## Aminopeptidase (DUF3754) (At3g19340), Arabidopsis thaliana [AT3G19340]

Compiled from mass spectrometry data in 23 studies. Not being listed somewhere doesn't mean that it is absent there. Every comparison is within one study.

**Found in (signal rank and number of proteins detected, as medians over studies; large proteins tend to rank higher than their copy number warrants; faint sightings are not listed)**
leaf trichomes	no. 440 of 940 (1 study)
root	no. 1800 of 6600 (5 studies, 1200 to 4100)
shoot	no. 2000 of 6000 (3 studies, 2000 to 2700)
seed	no. 3100 of 7800 (1 study)
leaf	no. 2100 of 3100 (3 studies, 1500 to 2800)
whole plant	no. 2900 of 5600 (4 studies, 1700 to 4700)
leaf epidermis	no. 2400 of 3700 (1 study)
leaf epidermis (Arabidopsis thaliana with Fusarium graminearum)	no. 2400 of 3600 (1 study)
seedling	no. 2800 of 4800 (6 studies, 2400 to 3700)
cultured cells	no. 2900 of 5100 (2 studies, 2200 to 3600)

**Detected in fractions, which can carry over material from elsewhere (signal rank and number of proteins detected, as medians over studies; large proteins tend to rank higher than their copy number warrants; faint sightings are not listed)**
seed, polysomes	no. 1900 of 6400 (1 study)

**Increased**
Cvi-0 vs Col-0, imbibed seeds, monosomal fraction, in seeds of Arabidopsis thaliana accession Cvi-0 vs seeds of Arabidopsis thaliana accession Col-0: 4.2x (n=3)

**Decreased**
imbibed (48 h) vs after-ripened seeds, monosomal fraction, in seeds of Arabidopsis thaliana accession Col-0: 8.6x (n=3)